Flavobacterium johnsoniae Fjoh_2533, Uncharacterized protein [A5FGV6]

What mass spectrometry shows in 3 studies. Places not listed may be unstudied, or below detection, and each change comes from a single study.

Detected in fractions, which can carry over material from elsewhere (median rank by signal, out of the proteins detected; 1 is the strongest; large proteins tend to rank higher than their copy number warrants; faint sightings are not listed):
- cultured cells, membranes — rank 170 of 1600 (1 study)
- cultured cells, outer membrane — rank 400 of 1800 (1 study)
- cultured cells, soluble fraction — rank 540 of 2400 (1 study)